Protein THEM6 (Them6), Rattus norvegicus

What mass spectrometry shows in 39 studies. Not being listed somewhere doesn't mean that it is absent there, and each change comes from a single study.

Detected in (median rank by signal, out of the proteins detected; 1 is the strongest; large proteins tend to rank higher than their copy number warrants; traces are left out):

trigeminal ganglion [#1200 of 4800 (1 study)]
left ventricle [#1400 of 5400 (1 study)]
INS-1E cells [#2100 of 10000 (1 study)]
liver [#1400 of 4100 (4 studies, 1300 to 3100)]
oligodendrocyte precursor cells [#1300 of 3400 (1 study)]
right ventricle [#1700 of 5300 (1 study)]
left atrium [#1800 of 5600 (1 study)]
frontal cortex [#1900 of 5800 (2 studies, 1500 to 2200)]
right atrium [#1900 of 5700 (1 study)]
biotube graft [#1000 of 1600 (1 study)]
brain [#1600 of 3200 (6 studies, 1400 to 2500)]
spinal cord [#2200 of 5500 (4 studies, 1400 to 3600)]
hippocampus [#2300 of 5600 (5 studies, 1200 to 2700)]
INS-1 832/13 cells [#1800 of 3200 (1 study)]
RCS cells [#1900 of 3400 (1 study)]
cerebellum molecular layer [#2300 of 5100 (1 study)]
cerebral cortex [#2100 of 3900 (1 study)]
kidney tubules [#2600 of 5900 (1 study)]
cerebellar white matter [#2500 of 4900 (1 study)]
lateral septum [#2300 of 3800 (1 study)]
glomerulus [#2900 of 6200 (1 study)]
INS-1 cells [#2700 of 5000 (1 study)]
heart [#3300 of 6400 (3 studies, 3100 to 4300)]
medial prefrontal cortex [#3000 of 4500 (1 study)]
kidney [#4700 of 7600 (2 studies, 4600 to 4800)]
neurointermediate lobe of pituitary [#4400 of 6800 (1 study)]

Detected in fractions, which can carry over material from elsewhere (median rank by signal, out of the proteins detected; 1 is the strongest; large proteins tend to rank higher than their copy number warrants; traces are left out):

brain, synaptic vesicles [#530 of 3200 (1 study)]
INS-1E cells, membranes [#1200 of 9300 (1 study)]

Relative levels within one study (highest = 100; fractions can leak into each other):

fractions of INS-1E cells: membranes 100, whole 51, nucleus 19

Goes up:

spinal cord of adult Sprague-Dawley rats | cryoapplication spinal cord injury site vs intact (15 h) | 1.8x (n=2)

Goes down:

hippocampus of 8.5-month-old male rats | NHE6 knockout vs wild type | 1.3x (n=7)
membrane-enriched fraction of rat L6 myoblast cell line differentiated into myotubes | 3 days of differentiation vs undifferentiated myoblasts | 1.7x (n=3)
membrane-enriched fraction of rat L6 myoblast cell line differentiated into myotubes | 7-day myotubes vs undifferentiated myoblasts | 2.3x (n=3)

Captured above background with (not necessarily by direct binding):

streptavidin pull-downs of pacSph-labelled sphingolipid-protein complexes from Sgpl1-knockout rat Ins1E cells | UV crosslinking vs no UV, after pacSph labelling | 3.5x (n=4, technical repeats)

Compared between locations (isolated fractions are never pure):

Rattus norvegicus INS-1E cells | membrane fraction vs total lysate | 1.6x higher (n=3)
Rattus norvegicus INS-1E cells | nucleus vs total lysate | 2.6x lower (n=3)
Rattus norvegicus | liver vs brain | 6.8x lower (n=8, technical repeats)